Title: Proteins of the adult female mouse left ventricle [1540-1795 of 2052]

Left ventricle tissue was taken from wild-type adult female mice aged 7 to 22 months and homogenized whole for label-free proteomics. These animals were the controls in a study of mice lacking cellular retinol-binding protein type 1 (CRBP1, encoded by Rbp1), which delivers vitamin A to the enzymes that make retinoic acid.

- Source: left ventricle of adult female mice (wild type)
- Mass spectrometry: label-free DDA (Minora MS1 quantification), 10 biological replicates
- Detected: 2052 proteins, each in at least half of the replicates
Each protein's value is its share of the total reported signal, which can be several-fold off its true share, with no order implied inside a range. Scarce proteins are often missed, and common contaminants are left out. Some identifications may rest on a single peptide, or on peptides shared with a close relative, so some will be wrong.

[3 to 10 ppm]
- Alcohol dehydrogenase 1 (Adh1)
- AP-2 complex subunit mu (Ap2m1)
- Rho GTPase-activating protein 1 (Arhgap1)
- Acid ceramidase (Asah1)
- Complement C4-B (C4b)
- Calcium-binding protein 39 (Cab39)
- Caldesmon 1 (Cald1)
- F-actin-capping protein subunit alpha-1 (Capza1)
- Chromobox protein homolog 1 (Cbx1)
- Complement component C1q receptor (Cd93)
- Cholinephosphotransferase 1 (Chpt1)
- Collagen alpha-6(VI) chain (Col6a6)
- Coronin-1A (Coro1a)
- Coronin-6 (Coro6)
- Complement component receptor 1-like protein (Cr1l)
- Probable ATP-dependent RNA helicase DDX6 (Ddx6)
- Dipeptidase 1 (Dpep1)
- ELAV-like protein 1 (Elavl1)
- Ectonucleoside triphosphate diphosphohydrolase 1 (Entpd1)
- Erlin-2 (Erlin2)
- FAS-associated factor 1 (Faf1)
- Ubiquitin-like FUBI-ribosomal protein eS30 fusion protein (Fau)
- Flotillin-1 (Flot1)
- Protein FMC1 homolog (Fmc1)
- Ras GTPase-activating protein-binding protein 1 (G3bp1)
- Galactose-1-phosphate uridylyltransferase (Galt)
- Guanylate-binding protein 2 (Gbp2)
- Golgi to ER traffic protein 4 homolog (Get4)
- Ribosome-releasing factor 2, mitochondrial (Gfm2)
- Mitochondrial import inner membrane translocase subunit TIM23 (Gm10273)
- Predicted gene, 32742 (Gm32742)
- Histone H2AX (H2ax)
- Heterogeneous nuclear ribonucleoprotein R (Hnrnpr)
- Importin-7 (Ipo7)
- LIM and cysteine-rich domains protein 1 (Lmcd1)
- Alpha-2-macroglobulin receptor-associated protein (Lrpap1)
- Leucine-rich repeat-containing protein 39 (Lrrc39)
- Leucine-rich repeat and death domain-containing protein 1 (Lrrd1)
- U6 snRNA-associated Sm-like protein LSm8 (Lsm8)
- EP1 (Lypd8l)
- Microtubule-associated protein 1 light chain 3 beta (Map1lc3b)
- Methylmalonic aciduria type A homolog, mitochondrial (Mmaa)
- Large ribosomal subunit protein uL1m (Mrpl1)
- Large ribosomal subunit protein mL44 (Mrpl44)
- Large ribosomal subunit protein mL50 (Mrpl50)
- Nicotinate phosphoribosyltransferase (Naprt)
- Nuclear protein localization protein 4 homolog (Nploc4)
- 5'-nucleotidase domain-containing protein 3 (Nt5dc3)
- Iron-sulfur cluster transfer protein NUBPL (Nubpl)
- Polyadenylate-binding protein-interacting protein 1 (Paip1)
- 28 kDa heat- and acid-stable phosphoprotein (Pdap1)
- Phospholipase B-like (Plbd1)
- Podocalyxin (Podxl)
- Ras-related protein Rap-2c (Rap2c)
- RasGAP-activating-like protein 1 (Rasal1)
- Aminopeptidase B (Rnpep)
- Large ribosomal subunit protein uL29 (Rpl35)
- Large ribosomal subunit protein eL42 (Rpl36a)
- Small ribosomal subunit protein uS9 (Rps16)
- Deoxynucleoside triphosphate triphosphohydrolase SAMHD1 (Samhd1)
- Protein transport protein Sec31A (Sec31a)
- Endophilin-B1 (Sh3glb1)
- Na(+)/H(+) exchange regulatory cofactor NHE-RF (Slc9a3r2)
- Smoothelin (Smtn)
- Gamma-synuclein (Sncg)
- Small nuclear ribonucleoprotein Sm D2 (Snrpd2)
- Small nuclear ribonucleoprotein G (Snrpg)
- Sorting nexin-3 (Snx3)
- Serine/arginine-rich splicing factor 3 (Srsf3)
- STE20/SPS1-related proline-alanine-rich protein kinase (Stk39)
- Surfeit locus protein 1 (Surf1)
- FAST kinase domain-containing protein 4 (Tbrg4)
- Transmembrane emp24 domain-containing protein 5 (Tmed5)
- NEDD8-activating enzyme E1 catalytic subunit (Uba3)
- Ubiquilin-2 (Ubqln2)
- Ubiquitin-fold modifier 1 (Ufm1)
- Synaptic vesicle membrane protein VAT-1 homolog (Vat1)
- Vacuolar protein sorting-associated protein 26A (Vps26a)

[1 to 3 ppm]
- Iron-sulfur clusters transporter ABCB7, mitochondrial (Abcb7)
- Protein ABHD14B (Abhd14b)
- Acetyl-CoA carboxylase 2 (Acacb)
- Acyl-coenzyme A thioesterase 6 (Acot6)
- Cytosolic acyl coenzyme A thioester hydrolase (Acot7)
- Actin-like protein 6A (Actl6a)
- Adhesion G-protein coupled receptor G4 (Adgrg4)
- Proteasomal ubiquitin receptor ADRM1 (Adrm1b)
- A-kinase anchor protein 12 (Akap12)
- Aminopeptidase N (Anpep)
- AP1AR (Ap1ar)
- AP complex subunit beta (Ap2b1)
- Adenine phosphoribosyltransferase (Aprt)
- ADP-ribosylation factor-like protein 3 (Arl3)
- Actin-related protein 2/3 complex subunit (Arpc1b)
- V-type proton ATPase 116 kDa subunit a 1 (Atp6v0a1)
- Ataxin-10 (Atxn10)
- Mitochondrial chaperone BCS1 (Bcs1l)
- Bridging integrator 2 (Bin2)
- Bone marrow stromal antigen 2 (Bst2)
- Carbonic anhydrase 3 (Ca3)
- Calpain 8, isoform CRA_a (Capn8)
- CD151 antigen (Cd151)
- OX-2 membrane glycoprotein (Cd200)
- Hematopoietic progenitor cell antigen CD34 (Cd34)
- CD9 antigen (Cd9)
- Protein CEBPZOS (Cebpzos)
- Creatine kinase U-type, mitochondrial (Ckmt1)
- COX assembly mitochondrial protein homolog (Cmc1)
- Calponin-1 (Cnn1)
- Calponin-2 (Cnn2)
- Cytochrome c oxidase assembly factor 7 (Coa7)
- Collagen alpha-5(VI) chain (Col6a5)
- Coronin-1B (Coro1b)
- Coronin-1C (Coro1c)
- Carnitine O-palmitoyltransferase 1, liver isoform (Cpt1a)
- Quinone oxidoreductase (Cryz)
- Catenin delta-1 (Ctnnd1)
- CXXC motif containing zinc binding protein (Czib)
- 28S ribosomal protein S29, mitochondrial (Dap3)
- DNA damage-binding protein 1 (Ddb1)
- Protein DEK (Dek)
- DNA fragmentation factor subunit alpha (Dffa)
- ATP-dependent RNA helicase A (Dhx9)
- Diablo IAP-binding mitochondrial protein (Diablo)
- Cytoplasmic dynein 1 light intermediate chain 2 (Dync1li2)
- Ethylmalonyl-CoA decarboxylase (Echdc1)
- Eukaryotic translation initiation factor 2A (Eif2a)
- Eukaryotic translation initiation factor 2 subunit 1 (Eif2s1)
- Eukaryotic translation initiation factor 3 subunit G (Eif3g)
- Eukaryotic translation initiation factor 4B (Eif4b)
- Eukaryotic translation initiation factor 6 (Eif6)
- ER membrane protein complex subunit 1 (Emc1)
- EMILIN-1 (Emilin1)
- Redox-regulatory protein FAM213A (Fam213a)
- Protein FAM98A (Fam98a)
- Fatty acid synthase (Fasn)
- Fetuin-B (Fetub)
- Peptidyl-prolyl cis-trans isomerase FKBP8 (Fkbp8)
- FAD synthase (Flad1)
- Protein farnesyltransferase/geranylgeranyltransferase type-1 subunit alpha (Fnta)
- Fascin (Fscn1)
- ATPase GET3 (Get3)
- Gm5239
- Guanine nucleotide-binding protein G(o) subunit alpha (Gnao1)
- Guanine nucleotide-binding protein G(q) subunit alpha (Gnaq)
- Protein C10 (Grcc10)
- Glutathione S-transferase A3 (Gsta3)
- Glutathione S-transferase Mu 4 (Gstm4)
- HEAT repeat-containing 1 (Heatr1)
- Heterogeneous nuclear ribonucleoprotein A0 (Hnrnpa0)
- Estradiol 17-beta-dehydrogenase 11 (Hsd17b11)
- Heat shock 70 kDa protein 12B (Hspa12b)
- Heat shock protein beta-3 (Hspb3)
- Hypoxia up-regulated protein 1 (Hyou1)
- Immunoglobulin heavy variable 1-39 (Ighv1-39)
- Inter-alpha trypsin inhibitor, heavy chain 2 (Itih2)
- Intersectin-2 (Itsn2)
- ATP-sensitive inward rectifier potassium channel 11 (Kcnj11)
- Small kinetochore-associated protein (Knstrn)
- Trans-L-3-hydroxyproline dehydratase (L3hypdh)
- Serine beta-lactamase-like protein LACTB, mitochondrial (Lactb)
- Lysosome-associated membrane glycoprotein 2 (Lamp2)
- Ragulator complex protein LAMTOR1 (Lamtor1)
- Lysocardiolipin acyltransferase 1 (Lclat1)
- Probable D-lactate dehydrogenase, mitochondrial (Ldhd)
- Lipoyl synthase, mitochondrial (Lias)
- LIM and calponin homology domains-containing protein 1 (Limch1)
- Leucine-rich repeat-containing protein 10 (Lrrc10)
- LSM4 homolog, U6 small nuclear RNA associated (S. cerevisiae), isoform CRA_b (Lsm4)
- Lysozyme C-2 (Lyz2)
- MAP7 domain-containing protein 1 (Map7d1)
- Mitogen-activated protein kinase (Mapk3)
- MOB-like protein phocein (Mob4)
- Mpv17 transgene, kidney disease mutant, isoform CRA_b (Mpv17)
- Large ribosomal subunit protein uL14m (Mrpl14)
- Large ribosomal subunit protein bL19m (Mrpl19)
- Large ribosomal subunit protein bL20m (Mrpl20)
- Large ribosomal subunit protein uL24m (Mrpl24)
- Large ribosomal subunit protein bL28m (Mrpl28)
- Large ribosomal subunit protein mL42 (Mrpl42)
- 39S ribosomal protein L9, mitochondrial (Mrpl9)
- Small ribosomal subunit protein mS40 (Mrps18b)
- Small ribosomal subunit protein mS27 (Mrps27)
- Myosin-3 (Myh3)
- Unconventional myosin-XVIIIa (Myo18a)
- Alpha-soluble NSF attachment protein (Napa)
- Neurobeachin-like 1 (Nbeal1)
- Neudesin (Nenf)
- GTPase NRas (Nras)
- Obscurin-like protein 1 (Obsl1)
- Serine/threonine-protein kinase OSR1 (Oxsr1)
- Platelet-activating factor acetylhydrolase IB subunit alpha2 (Pafah1b2)
- Paralemmin A kinase anchor protein (Pakap)
- Paralemmin-1 (Palm)
- Alpha-parvin (Parva)
- Beta-parvin (Parvb)
- Programmed cell death protein 6 (Pdcd6)
- Prefoldin subunit 4 (Pfdn4)
- PH domain leucine-rich repeat-containing protein phosphatase 1 (Phlpp1)
- Phytanoyl-CoA dioxygenase domain-containing protein 1 (Phyhd1)
- Phospholipid phosphatase 1 (Plpp1)
- Xaa-Arg dipeptidase (Pm20d2)
- MCG114807, isoform CRA_c (Pnkd)
- DNA polymerase nu (Poln)
- Serum paraoxonase/lactonase 3 (Pon3)
- NADPH--cytochrome P450 reductase (Por)
- Periostin (Postn)
- Chemokine (C-X-C motif) ligand 7, isoform CRA_b (Ppbp)
- Protein phosphatase methylesterase 1 (Ppme1)
- Serine/threonine-protein phosphatase 2A 55 kDa regulatory subunit B alpha isoform (Ppp2r2a)
- 5'-AMP-activated protein kinase catalytic subunit alpha-1 (Prkaa1)
- Exopolyphosphatase PRUNE1 (Prune1)
- 26S proteasome non-ATPase regulatory subunit 5 (Psmd5)
- Tyrosine-protein phosphatase non-receptor type (Ptpn21)
- Peptidyl-tRNA hydrolase 2, mitochondrial (Ptrh2)
- 6-pyruvoyl tetrahydrobiopterin synthase (Pts)
- Glutamine--tRNA ligase (Qars1)
- Ras-related protein Rab-5B (Rab5b)
- Ras-related protein Rab-6A (Rab6a)
- Retinol dehydrogenase 5 (Rdh5)
- Rho-related GTP-binding protein RhoC (Rhoc)
- Mitochondrial Rho GTPase 1 (Rhot1)
- Large ribosomal subunit protein uL24 (Rpl26)
- Large ribosomal subunit protein eL29 (Rpl29)
- Large ribosomal subunit protein eL32 (Rpl32)
- Small ribosomal subunit protein eS21 (Rps21)
- Small ribosomal subunit protein eS24 (Rps24)
- Small ribosomal subunit protein uS14 (Rps29)
- Protein S100-A11 (S100a11)
- Leukocyte elastase inhibitor A (Serpinb1a)
- Mitochondrial coenzyme A transporter SLC25A42 (Slc25a42)
- Sulfate anion transporter 1 (Slc26a1)
- Small nuclear ribonucleoprotein F (Snrpf)
- Sperm-associated antigen 7 (Spag7)
- Serine/arginine-rich splicing factor 7 (Srsf7)
- Signal sequence receptor, delta (Ssr4)
- Signal transducer and activator of transcription 3 (Stat3)
- Stomatin (Stom)
- Stomatin-like protein 2, mitochondrial (Stoml2)
- Striatin-interacting protein 1 (Strip1)
- Syntaxin-7 (Stx7)
- Nesprin-1 (Syne1)
- TAR DNA-binding protein 43 (Tardbp)
- Gpsn2 protein (Tecr)
- Transferrin receptor protein 1 (Tfrc)
- Thimet oligopeptidase (Thop1)
- Mitochondrial import inner membrane translocase subunit Tim22 (Timm22)
- Mitochondrial import inner membrane translocase subunit Tim29 (Timm29)
- TIP41-like protein (Tiprl)
- Twinfilin-2 (Twf2)
- Thioredoxin domain-containing protein 5 (Txndc5)
- Splicing factor U2AF 35 kDa subunit (U2af1)
- Putative mitochondrial transporter UCP3 (Ucp3)
- Uroporphyrinogen decarboxylase (Urod)
- Ubiquitin carboxyl-terminal hydrolase 9X (Usp9x)
- Vesicle-associated membrane protein 8 (Vamp8)
- Vacuolar ATPase assembly integral membrane protein Vma21 (Vma21)